**Oryza sativa Os09g0438700, Chaperonin [Q69QD5]**

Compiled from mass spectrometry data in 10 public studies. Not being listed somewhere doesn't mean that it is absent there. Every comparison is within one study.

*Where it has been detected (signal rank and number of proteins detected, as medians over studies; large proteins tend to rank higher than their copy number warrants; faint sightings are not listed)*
- seed: #240 of 6000 (1 study)
- leaf: #450 of 6800 (6 studies, 240 to 2700)
- cultured cells: #420 of 1900 (1 study)
- leaf (Oryza sativa with Schizotetranychus oryzae): #220 of 510 (1 study)
- shoot (Oryza sativa with Rhizoctonia solani): #690 of 4300 (1 study)
- seedling: #700 of 4200 (1 study)
- shoot: #720 of 4300 (1 study)

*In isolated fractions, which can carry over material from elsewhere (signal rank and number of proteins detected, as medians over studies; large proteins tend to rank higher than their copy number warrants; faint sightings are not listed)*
- mature grain, starch granules: #180 of 1200 (1 study)

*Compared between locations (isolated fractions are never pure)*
- Oryza sativa; seed vs leaf: 3.6x higher (n=3)